Title: XPC interaction partners in etoposide-treated human MCF7 breast cancer cells

FLAG-tagged XPC was pulled down with anti-FLAG beads from etoposide-treated MCF7 breast cancer cells, and the pull-downs were compared with those from cells lacking a tagged bait. XPC recognises helix-distorting DNA lesions and starts global-genome nucleotide excision repair. Etoposide poisons topoisomerase II and causes DNA double-strand breaks.

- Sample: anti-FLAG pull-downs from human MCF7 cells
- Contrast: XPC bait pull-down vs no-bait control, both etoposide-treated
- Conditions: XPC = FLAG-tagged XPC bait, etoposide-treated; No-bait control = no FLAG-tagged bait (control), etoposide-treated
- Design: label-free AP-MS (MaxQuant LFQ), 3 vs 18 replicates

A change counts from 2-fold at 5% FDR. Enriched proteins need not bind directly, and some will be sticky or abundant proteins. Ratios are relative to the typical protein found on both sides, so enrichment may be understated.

Of 698 proteins compared, 4 were enriched.

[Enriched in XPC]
- XRCC6 (X-ray repair cross-complementing protein 6); 83×, 3/3 agree
- RAD23B (UV excision repair protein RAD23 homolog B); 36×, 3/3 agree
- IMPDH2 (Inosine-5'-monophosphate dehydrogenase 2); 28×, 3/3 agree

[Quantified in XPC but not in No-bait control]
- XPC (DNA repair protein complementing XP-C cells); 3/3 replicates

RAD23B, the canonical partner that stabilises XPC in the lesion-recognition complex, is enriched along with the bait. The DNA-end-binding protein Ku70 (XRCC6) and the nucleotide-synthesis enzyme IMPDH2 are also enriched. The lysate was treated with nuclease, which makes DNA bridging of the Ku70 association less likely, though it does not exclude it.